CTHT_0012100, Coatomer subunit gamma in Chaetomium thermophilum

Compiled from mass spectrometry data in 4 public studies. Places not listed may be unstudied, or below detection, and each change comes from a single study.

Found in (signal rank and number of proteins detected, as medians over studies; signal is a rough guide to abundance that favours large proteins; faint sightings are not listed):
mycelium: rank 400 of 3700 (1 study)
cultured cells: rank 710 of 5000 (1 study)

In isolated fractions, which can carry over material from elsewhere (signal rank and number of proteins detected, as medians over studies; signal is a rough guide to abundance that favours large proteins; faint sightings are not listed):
cultured cells, high-molecular-weight SEC fractions: rank 180 of 3000 (1 study)

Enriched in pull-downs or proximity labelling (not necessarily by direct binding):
anti-FLAG pull-downs from Chaetomium thermophilum membranes; SND3-TwinStrep/CCDC47-FLAG pull-down vs wild-type control pull-down: 2.7× (n=4)